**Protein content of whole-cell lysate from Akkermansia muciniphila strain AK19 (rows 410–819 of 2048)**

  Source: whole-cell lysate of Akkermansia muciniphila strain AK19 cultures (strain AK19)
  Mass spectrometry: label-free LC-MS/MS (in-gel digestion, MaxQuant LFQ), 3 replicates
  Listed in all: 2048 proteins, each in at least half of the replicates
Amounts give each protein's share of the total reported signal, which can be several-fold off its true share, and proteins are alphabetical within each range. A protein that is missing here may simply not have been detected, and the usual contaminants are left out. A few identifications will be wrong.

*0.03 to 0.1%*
  bioD – ATP-dependent dethiobiotin synthetase BioD
  metK – S-adenosylmethionine synthase
  WP_012419301.1 – small basic protein
  WP_012419432.1 – thioredoxin-like domain-containing protein
  WP_012419576.1 – KpsF/GutQ family sugar-phosphate isomerase
  WP_012419715.1 – recombinase RecA
  WP_012419920.1 – acetylornithine transaminase
  WP_012420088.1 – preprotein translocase subunit SecE
  WP_012420097.1 – tetratricopeptide repeat protein
  WP_012420127.1 – hypothetical protein
  WP_012420366.1 – beta-ketoacyl-ACP synthase II
  WP_012420530.1 – hypothetical protein
  WP_012420620.1 – GspE/PulE family protein
  WP_012420621.1 – ATPase, T2SS/T4P/T4SS family
  WP_012420762.1 – porphobilinogen synthase
  WP_012421141.1 – carbon-nitrogen hydrolase
  WP_012421179.1 – NADH-quinone oxidoreductase subunit C
  WP_012421188.1 – M3 family metallopeptidase
  WP_022197191.1 – adenylosuccinate lyase
  WP_022197480.1 – tryptophan synthase subunit alpha
  WP_022197816.1 – diaminopimelate decarboxylase
  WP_022197857.1 – 4-hydroxy-tetrahydrodipicolinate synthase
  WP_022197873.1 – OadG family transporter subunit
  WP_022197884.1 – ATP-dependent Clp protease proteolytic subunit
  WP_022197994.1 – HPr family phosphocarrier protein
  WP_022198195.1 – hypothetical protein
  WP_022198334.1 – NUDIX domain-containing protein
  WP_022198539.1 – YdjY domain-containing protein
  WP_022198581.1 – prepilin-type N-terminal cleavage/methylation domain-containing protein
  WP_022198677.1 – ParB/RepB/Spo0J family partition protein
  WP_022198766.1 – riboflavin synthase
  WP_022396299.1 – UMP kinase
  WP_022396524.1 – 6,7-dimethyl-8-ribityllumazine synthase
  WP_022396528.1 – MFS transporter
  WP_022396554.1 – alpha-L-fucosidase
  WP_022396766.1 – ferritin
  WP_022396811.1 – efflux RND transporter periplasmic adaptor subunit
  WP_022397076.1 – Gfo/Idh/MocA family oxidoreductase
  WP_022397507.1 – saccharopine dehydrogenase family protein
  WP_022397530.1 – type IV pilus twitching motility protein PilT
  WP_022397542.1 – F0F1 ATP synthase subunit alpha
  WP_022397595.1 – biopolymer transporter ExbD
  WP_022397704.1 – protein MraZ
  WP_022397800.1 – DUF4982 domain-containing protein
  WP_031930536.1 – acetolactate synthase small subunit
  WP_031931275.1 – NAD(P)H-dependent oxidoreductase
  WP_031931504.1 – rubrerythrin family protein
  WP_035196275.1 – argininosuccinate lyase
  WP_035196622.1 – aminotransferase class I/II-fold pyridoxal phosphate-dependent enzyme
  WP_046434658.1 – 2-amino-4-hydroxy-6-hydroxymethyldihydropteridine diphosphokinase
  WP_046434851.1 – hypothetical protein
  WP_046436707.1 – GNAT family N-acetyltransferase
  WP_046436759.1 – biopolymer transporter ExbD
  WP_046437838.1 – valine--tRNA ligase
  WP_065528627.1 – translation initiation factor IF-2
  WP_065530040.1 – quinolinate synthase NadA
  WP_094137231.1 – E3 binding domain-containing protein
  WP_094139629.1 – MotA/TolQ/ExbB proton channel family protein
  WP_094139933.1 – sigma 54-interacting transcriptional regulator
  WP_094140775.1 – 3-methyl-2-oxobutanoate hydroxymethyltransferase
  WP_102720997.1 – CDP-diacylglycerol--serine O-phosphatidyltransferase
  WP_102721034.1 – isoleucine--tRNA ligase
  WP_102721049.1 – phospho-sugar mutase
  WP_102721148.1 – DUF5110 domain-containing protein
  WP_102721202.1 – adenosylhomocysteinase
  WP_102721366.1 – 2-isopropylmalate synthase
  WP_102721371.1 – UvrB/UvrC motif-containing protein
  WP_102721508.1 – signal recognition particle protein
  WP_102721514.1 – histidinol-phosphate transaminase
  WP_102721724.1 – ornithine carbamoyltransferase
  WP_102721743.1 – SDR family oxidoreductase
  WP_102722081.1 – adenylosuccinate lyase
  WP_102722248.1 – NADP-specific glutamate dehydrogenase
  WP_102722317.1 – phenylalanine--tRNA ligase subunit beta
  WP_102722487.1 – serine--tRNA ligase
  WP_102722551.1 – protein translocase subunit SecD
  WP_102722859.1 – phosphoribosylformylglycinamidine synthase subunit PurL
  WP_102732154.1 – nucleoside-diphosphate kinase
  WP_102732922.1 – septal ring lytic transglycosylase RlpA family protein
  WP_102733332.1 – adenosylcobalamin-dependent ribonucleoside-diphosphate reductase
  WP_102733620.1 – hypothetical protein
  WP_102733621.1 – phosphoribosylaminoimidazolesuccinocarboxamide synthase
  WP_102733652.1 – glycine cleavage system aminomethyltransferase GcvT
  WP_102733679.1 – tetratricopeptide repeat protein
  WP_102733980.1 – hypothetical protein
  WP_102733981.1 – aconitate hydratase AcnA
  WP_102734355.1 – discoidin domain-containing protein
  WP_102734457.1 – putative manganese-dependent inorganic diphosphatase
  WP_102734511.1 – polysaccharide deacetylase family protein
  WP_102734530.1 – peptidyl-prolyl cis-trans isomerase
  WP_102734617.1 – ferredoxin
  WP_102734742.1 – beta-N-acetylglucosaminidase domain-containing protein
  WP_102734829.1 – ABC transporter ATP-binding protein
  WP_102734851.1 – hypothetical protein
  WP_102734853.1 – UDP-3-O-(3-hydroxymyristoyl)glucosamine N-acyltransferase
  WP_102734890.1 – 1-acyl-sn-glycerol-3-phosphate acyltransferase
  WP_102734957.1 – FHA domain-containing protein
  WP_102734960.1 – hypothetical protein
  WP_102735417.1 – hypothetical protein
  WP_128153459.1 – hypothetical protein
  WP_128153499.1 – hypothetical protein
  WP_128153677.1 – toll/interleukin-1 receptor domain-containing protein
  WP_128153702.1 – hypothetical protein
  WP_128153703.1 – hypothetical protein
  WP_128153706.1 – RHS repeat protein
  WP_128153746.1 – transcription antitermination factor NusB
  WP_128153771.1 – AAA family ATPase
  WP_128153957.1 – ketoacyl-ACP synthase III
  WP_128157597.1 – autotransporter-associated beta strand repeat-containing protein
  WP_161994058.1 – autotransporter domain-containing protein
  WP_161994113.1 – thermonuclease family protein
  WP_161994150.1 – sialate O-acetylesterase
  WP_161994180.1 – TIGR01777 family oxidoreductase
  WP_162000107.1 – glycoside hydrolase
  WP_179218865.1 – sigma-70 family RNA polymerase sigma factor
  WP_180971099.1 – GreA/GreB family elongation factor
  WP_205074108.1 – RNA polymerase sigma factor RpoD
  WP_205575913.1 – hypothetical protein
  WP_232051385.1 – 23S rRNA (guanosine(2251)-2-O)-methyltransferase RlmB
  WP_232051422.1 – glucose-6-phosphate isomerase
  WP_232051453.1 – transketolase
  WP_232051479.1 – type I-C CRISPR-associated protein Cas8c/Csd1
  WP_233465539.1 – DNA-directed RNA polymerase subunit beta
  WP_240451517.1 – DUF5110 domain-containing protein
  WP_240454305.1 – biosynthetic-type acetolactate synthase large subunit
  WP_240454376.1 – sodium/solute symporter
  WP_240454389.1 – DEAD/DEAH box helicase

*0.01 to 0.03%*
  atpG – ATP synthase gamma chain
  gpmI – 2,3-bisphosphoglycerate-independent phosphoglycerate mutase
  hisC – Histidinol-phosphate aminotransferase
  ispG – 4-hydroxy-3-methylbut-2-en-1-yl diphosphate synthase (flavodoxin)
  leuC – 3-isopropylmalate dehydratase large subunit
  lpxA – Acyl-[acyl-carrier-protein]--UDP-N-acetylglucosamine O-acyltransferase
  nrdR – Transcriptional repressor NrdR
  nuoB – NADH-quinone oxidoreductase subunit B
  pdxJ – Pyridoxine 5'-phosphate synthase
  pyrD – Dihydroorotate dehydrogenase (quinone)
  rplW – Large ribosomal subunit protein uL23
  rpmF – Large ribosomal subunit protein bL32
  rpmG – Large ribosomal subunit protein bL33
  serS – Serine--tRNA ligase
  WP_012419131.1 – universal stress protein
  WP_012419287.1 – hypothetical protein
  WP_012419300.1 – pseudouridine synthase
  WP_012419500.1 – glycine cleavage system protein GcvH
  WP_012419557.1 – DUF5069 domain-containing protein
  WP_012419578.1 – terpene cyclase/mutase family protein
  WP_012419734.1 – OmpA family protein
  WP_012419820.1 – SagB/ThcOx family dehydrogenase
  WP_012419831.1 – ParB/RepB/Spo0J family partition protein
  WP_012420052.1 – DUF2589 domain-containing protein
  WP_012420258.1 – 3-dehydroquinate synthase
  WP_012420282.1 – inositol monophosphatase
  WP_012420298.1 – glutamine synthetase III
  WP_012420465.1 – phosphate acyltransferase
  WP_012420472.1 – UDP-glucose/GDP-mannose dehydrogenase family protein
  WP_012420523.1 – hypothetical protein
  WP_012420618.1 – prepilin-type N-terminal cleavage/methylation domain-containing protein
  WP_012420626.1 – adenylyltransferase/cytidyltransferase family protein
  WP_012420635.1 – putative Fe-S cluster assembly protein SufT
  WP_012420638.1 – DUF3472 domain-containing protein
  WP_012420644.1 – NADH-quinone oxidoreductase subunit I
  WP_012420657.1 – hypothetical protein
  WP_012420688.1 – leucine--tRNA ligase
  WP_012420751.1 – hypothetical protein
  WP_012420795.1 – YggS family pyridoxal phosphate-dependent enzyme
  WP_012420807.1 – aldo/keto reductase
  WP_012420812.1 – DUF58 domain-containing protein
  WP_012420895.1 – peptide deformylase
  WP_012421062.1 – DNA/RNA-binding protein
  WP_012421070.1 – hypothetical protein
  WP_012421163.1 – transcriptional regulator
  WP_012421193.1 – GNAT family N-acetyltransferase
  WP_022196827.1 – Gfo/Idh/MocA family oxidoreductase
  WP_022196944.1 – Rrf2 family transcriptional regulator
  WP_022197037.1 – hypothetical protein
  WP_022197263.1 – cob(I)yrinic acid a,c-diamide adenosyltransferase
  WP_022197331.1 – Mrp/NBP35 family ATP-binding protein
  WP_022197359.1 – BlaI/MecI/CopY family transcriptional regulator
  WP_022197481.1 – tryptophan synthase subunit beta
  WP_022197523.1 – 4-hydroxythreonine-4-phosphate dehydrogenase PdxA
  WP_022197559.1 – NAD(P)H-dependent oxidoreductase
  WP_022197703.1 – YbaB/EbfC family nucleoid-associated protein
  WP_022197849.1 – GNAT family N-acetyltransferase
  WP_022197963.1 – response regulator transcription factor
  WP_022198052.1 – ABC transporter ATP-binding protein
  WP_022198236.1 – hypothetical protein
  WP_022198256.1 – phosphoribosylamine--glycine ligase
  WP_022198258.1 – MotA/TolQ/ExbB proton channel family protein
  WP_022198260.1 – glycoside hydrolase family 57 protein
  WP_022198282.1 – aspartate--tRNA ligase
  WP_022198328.1 – shikimate kinase
  WP_022198472.1 – DEAD/DEAH box helicase
  WP_022198476.1 – DoxX family protein
  WP_022198550.1 – phosphoribosylformylglycinamidine synthase subunit PurL
  WP_022198594.1 – flotillin family protein
  WP_022198659.1 – dihydroorotase
  WP_022198691.1 – saccharopine dehydrogenase family protein
  WP_022198759.1 – NADH-quinone oxidoreductase subunit NuoF
  WP_022198780.1 – M15 family metallopeptidase
  WP_022198805.1 – phosphatidylserine decarboxylase
  WP_022395924.1 – hypothetical protein
  WP_022395960.1 – KH domain-containing protein
  WP_022396095.1 – 3-isopropylmalate dehydrogenase
  WP_022396162.1 – polymer-forming cytoskeletal protein
  WP_022396372.1 – glycoside hydrolase family 16 protein
  WP_022396393.1 – prepilin-type N-terminal cleavage/methylation domain-containing protein
  WP_022396483.1 – hypothetical protein
  WP_022396583.1 – hypothetical protein
  WP_022396763.1 – tryptophan synthase subunit beta
  WP_022396815.1 – 2-oxo acid dehydrogenase subunit E2
  WP_022396831.1 – amino acid-binding ACT
  WP_022396832.1 – acetylornithine transaminase
  WP_022396881.1 – nucleoside monophosphate kinase
  WP_022396917.1 – translation initiation factor IF-2
  WP_022396939.1 – tetratricopeptide repeat protein
  WP_022396977.1 – ROK family protein
  WP_022397015.1 – universal stress protein
  WP_022397250.1 – sodium-translocating pyrophosphatase
  WP_022397271.1 – TIGR00730 family Rossman fold protein
  WP_022397351.1 – AAA family ATPase
  WP_022397588.1 – Rne/Rng family ribonuclease
  WP_022397631.1 – flotillin family protein
  WP_022397724.1 – trypsin-like peptidase domain-containing protein
  WP_022397747.1 – 1,4-dihydroxy-2-naphthoyl-CoA synthase
  WP_022397927.1 – LysM peptidoglycan-binding domain-containing protein
  WP_022397992.1 – efflux RND transporter permease subunit
  WP_022398067.1 – dipeptidase
  WP_022398232.1 – thioredoxin domain-containing protein
  WP_022398236.1 – aspartate kinase
  WP_022398325.1 – preQ(1) synthase
  WP_022398345.1 – glycosyltransferase
  WP_031929972.1 – TIGR00282 family metallophosphoesterase
  WP_031930704.1 – cysteine--tRNA ligase
  WP_031930819.1 – lipocalin family protein
  WP_031931318.1 – metallophosphatase family protein
  WP_031931498.1 – KH domain-containing protein
  WP_042448689.1 – ribonuclease HII
  WP_046434818.1 – 6-phosphofructokinase
  WP_046435121.1 – nicotinate-nucleotide adenylyltransferase
  WP_046435368.1 – DNA topoisomerase (ATP-hydrolyzing) subunit B
  WP_046435653.1 – hypothetical protein
  WP_046435771.1 – citrate synthase
  WP_046435989.1 – hypothetical protein
  WP_046436015.1 – hypothetical protein
  WP_046436086.1 – hypothetical protein
  WP_046436091.1 – tryptophan--tRNA ligase
  WP_046436458.1 – DUF151 domain-containing protein
  WP_046436999.1 – polysaccharide biosynthesis tyrosine autokinase
  WP_046437061.1 – 16S rRNA (uracil(1498)-N(3))-methyltransferase
  WP_046437071.1 – hypothetical protein
  WP_046437120.1 – prepilin-type N-terminal cleavage/methylation domain-containing protein
  WP_046437583.1 – ATP-binding cassette domain-containing protein
  WP_065529601.1 – acyl-CoA thioesterase
  WP_065529622.1 – 1,4-dihydroxy-2-naphthoyl-CoA synthase
  WP_084042723.1 – alanine racemase
  WP_087393348.1 – preprotein translocase subunit SecA
  WP_094136544.1 – HU family DNA-binding protein
  WP_094137219.1 – type I methionyl aminopeptidase
  WP_094139119.1 – SufE family protein
  WP_094139364.1 – DNA polymerase III subunit gamma/tau
  WP_094139367.1 – 2-C-methyl-D-erythritol 2,4-cyclodiphosphate synthase
  WP_094139450.1 – hypothetical protein
  WP_094139535.1 – signal recognition particle protein
  WP_094139953.1 – alpha-L-fucosidase
  WP_094140099.1 – histidinol dehydrogenase
  WP_094140461.1 – hypothetical protein
  WP_094140540.1 – HD domain-containing protein
  WP_094140690.1 – hypothetical protein
  WP_094140700.1 – hypothetical protein
  WP_102713851.1 – sodium ion-translocating decarboxylase subunit beta
  WP_102721071.1 – hypothetical protein
  WP_102721140.1 – succinate dehydrogenase cytochrome b subunit
  WP_102721226.1 – aminopeptidase P N-terminal domain-containing protein
  WP_102721232.1 – dihydroxy-acid dehydratase
  WP_102721342.1 – GTP cyclohydrolase FolE2
  WP_102721516.1 – family 20 glycosylhydrolase
  WP_102721531.1 – 6-carboxytetrahydropterin synthase
  WP_102721564.1 – YebC/PmpR family DNA-binding transcriptional regulator
  WP_102721685.1 – lysine--tRNA ligase
  WP_102721714.1 – glycine--tRNA ligase
  WP_102721739.1 – threonine--tRNA ligase
  WP_102721758.1 – DNA topoisomerase (ATP-hydrolyzing) subunit B
  WP_102721767.1 – histidinol dehydrogenase
  WP_102721803.1 – dihydrolipoyl dehydrogenase
  WP_102721805.1 – beta-galactosidase
  WP_102721840.1 – leucine--tRNA ligase
  WP_102721846.1 – phosphate acyltransferase PlsX
  WP_102721851.1 – NUDIX domain-containing protein
  WP_102721947.1 – bifunctional 3,4-dihydroxy-2-butanone-4-phosphate synthase/GTP cyclohydrolase II
  WP_102721982.1 – class I SAM-dependent rRNA methyltransferase
  WP_102722042.1 – glutamate--tRNA ligase
  WP_102722053.1 – UDP-N-acetylglucosamine 1-carboxyvinyltransferase
  WP_102722100.1 – 3-isopropylmalate dehydratase large subunit
  WP_102722106.1 – UDP-N-acetylmuramoyl-L-alanyl-D-glutamate--2,6-diaminopimelate ligase
  WP_102722157.1 – phosphoribosyl-AMP cyclohydrolase
  WP_102722227.1 – DNA topoisomerase III
  WP_102722231.1 – aconitate hydratase AcnA
  WP_102722480.1 – malate dehydrogenase
  WP_102722573.1 – imidazoleglycerol-phosphate dehydratase HisB
  WP_102722594.1 – N-acetyl-gamma-glutamyl-phosphate reductase
  WP_102722659.1 – sulfatase-like hydrolase/transferase
  WP_102722686.1 – terpene cyclase/mutase family protein
  WP_102722769.1 – membrane protein insertase YidC
  WP_102722798.1 – glutamine synthetase III
  WP_102722832.1 – NADH-quinone oxidoreductase subunit NuoF
  WP_102722897.1 – Asp-tRNA(Asn)/Glu-tRNA(Gln) amidotransferase subunit GatA
  WP_102726651.1 – autotransporter outer membrane beta-barrel domain-containing protein
  WP_102732005.1 – LPS export ABC transporter ATP-binding protein
  WP_102732037.1 – aspartate 1-decarboxylase
  WP_102732153.1 – glycosyltransferase
  WP_102732460.1 – threonine--tRNA ligase
  WP_102733383.1 – phosphomethylpyrimidine synthase ThiC
  WP_102733475.1 – ABC transporter ATP-binding protein
  WP_102733486.1 – dihydrolipoyl dehydrogenase
  WP_102733572.1 – copper resistance protein NlpE
  WP_102733613.1 – endonuclease III
  WP_102733653.1 – redox-regulated ATPase YchF
  WP_102733693.1 – histidine triad nucleotide-binding protein
  WP_102733698.1 – M42 family metallopeptidase
  WP_102733699.1 – serine O-acetyltransferase
  WP_102733707.1 – L-threonylcarbamoyladenylate synthase
  WP_102733754.1 – hypothetical protein
  WP_102733848.1 – 2-C-methyl-D-erythritol 4-phosphate cytidylyltransferase
  WP_102733961.1 – hypothetical protein
  WP_102733969.1 – ferritin-like domain-containing protein
  WP_102734116.1 – insulinase family protein
  WP_102734117.1 – galactose mutarotase
  WP_102734319.1 – hypothetical protein
  WP_102734372.1 – SLC13 family permease
  WP_102734420.1 – sulfatase
  WP_102734429.1 – transcription termination factor Rho
  WP_102734430.1 – tetratricopeptide repeat protein
  WP_102734477.1 – DNA gyrase subunit A
  WP_102734486.1 – histidine--tRNA ligase
  WP_102734499.1 – hypothetical protein
  WP_102734570.1 – UTP--glucose-1-phosphate uridylyltransferase
  WP_102734588.1 – hypothetical protein
  WP_102734624.1 – DNA polymerase I
  WP_102734645.1 – O-acetylhomoserine aminocarboxypropyltransferase/cysteine synthase
  WP_102734646.1 – cysteine synthase A
  WP_102734647.1 – thiamine phosphate synthase
  WP_102734702.1 – DUF6288 domain-containing protein
  WP_102734731.1 – diaminopimelate epimerase
  WP_102734772.1 – arylsulfatase
  WP_102734801.1 – hypothetical protein
  WP_102734815.1 – Asp-tRNA(Asn)/Glu-tRNA(Gln) amidotransferase subunit GatB
  WP_102734854.1 – ABC transporter substrate-binding protein
  WP_102734861.1 – autotransporter outer membrane beta-barrel domain-containing protein
  WP_102734894.1 – 16S rRNA (cytidine(1402)-2-O)-methyltransferase
  WP_102734956.1 – HAD hydrolase-like protein
  WP_102734958.1
  WP_102734959.1 – aminoglycoside phosphotransferase family protein
  WP_102734964.1 – preprotein translocase subunit SecG
  WP_102735001.1 – formate C-acetyltransferase
  WP_102735011.1 – NADP-dependent isocitrate dehydrogenase
  WP_102736230.1 – dihydroxy-acid dehydratase
  WP_102752970.1 – hypothetical protein
  WP_128153423.1 – hypothetical protein
  WP_128153463.1 – hypothetical protein
  WP_128153512.1 – phage capsid protein
  WP_128153673.1 – hypothetical protein
  WP_128153698.1 – phospho-sugar mutase
  WP_128153747.1 – signal recognition particle-docking protein FtsY
  WP_128153792.1 – L,D-transpeptidase family protein
  WP_128153823.1 – hypothetical protein
  WP_128153839.1 – M42 family metallopeptidase
  WP_128153902.1 – hypothetical protein
  WP_128153909.1 – autotransporter domain-containing protein
  WP_128153916.1 – hypothetical protein
  WP_128153940.1 – pyruvate carboxylase subunit B
  WP_128157630.1 – hypothetical protein
  WP_128191232.1 – hypothetical protein
  WP_128191237.1 – Eco57I restriction-modification methylase domain-containing protein
  WP_146017920.1 – ketoacyl-ACP synthase III
  WP_146018153.1 – hypothetical protein
  WP_157738277.1 – AMP-binding protein
  WP_161994030.1 – MBL fold metallo-hydrolase
  WP_161994032.1 – DUF4065 domain-containing protein
  WP_161994089.1 – TIGR00730 family Rossman fold protein
  WP_161994095.1 – tRNA (adenosine(37)-N6)-threonylcarbamoyltransferase complex dimerization subunit type 1 TsaB
  WP_161994121.1 – GDSL-type esterase/lipase family protein
  WP_161994125.1 – metal ABC transporter substrate-binding protein
  WP_161994134.1 – M28 family peptidase
  WP_161994145.1 – NAD(+)/NADH kinase
  WP_161994172.1 – GNAT family N-acetyltransferase
  WP_161994205.1 – DUF3313 domain-containing protein
  WP_162852041.1 – anthranilate synthase component I family protein
  WP_162852045.1 – aminotransferase class I/II-fold pyridoxal phosphate-dependent enzyme
  WP_172621300.1 – carboxymuconolactone decarboxylase family protein
  WP_180971103.1 – outer membrane protein assembly factor BamA
  WP_180971117.1 – galactokinase
  WP_204223476.1 – aminotransferase class I/II-fold pyridoxal phosphate-dependent enzyme
  WP_206665620.1 – plasmid mobilization relaxosome protein MobC
  WP_222705416.1 – NADH-quinone oxidoreductase subunit NuoK
  WP_232051378.1 – uroporphyrinogen-III C-methyltransferase
  WP_232051401.1 – guanylate kinase
  WP_232051438.1 – tyrosine--tRNA ligase
  WP_232051462.1 – 16S rRNA (cytosine(1402)-N(4))-methyltransferase RsmH
  WP_232051467.1 – gamma carbonic anhydrase family protein
  WP_232051476.1 – DEAD/DEAH box helicase
  WP_238623589.1 – sugar-binding protein
  WP_240454295.1 – hydrogenase nickel incorporation protein HypB
  WP_240454310.1 – Lrp/AsnC family transcriptional regulator
  WP_240454348.1 – ribonuclease PH
  WP_240454352.1 – transketolase
  WP_240454372.1 – uroporphyrinogen-III C-methyltransferase
  WP_240454384.1 – alanine--tRNA ligase
  WP_249741872.1 – ATP-dependent zinc metalloprotease FtsH
  WP_252372219.1 – 2,3-diphosphoglycerate-dependent phosphoglycerate mutase